Title: SERPINB2 (SERPIN domain-containing protein) in Gallus gallus [E1BTH3]

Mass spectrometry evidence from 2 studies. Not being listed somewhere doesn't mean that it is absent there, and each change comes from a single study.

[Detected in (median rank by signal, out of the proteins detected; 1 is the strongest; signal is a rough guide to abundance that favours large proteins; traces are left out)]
• bursa of Fabricius (Gallus gallus with Reticuloendotheliosis virus)	#1800 of 5600 (1 study)

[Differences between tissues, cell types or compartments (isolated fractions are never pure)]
• migrasomes (collagen) vs cell body — Gallus gallus embryo cells — 3.4-fold lower (n=3)
• migrasomes (trypsin) vs cell body — Gallus gallus embryo cells — 3.6-fold lower (n=2)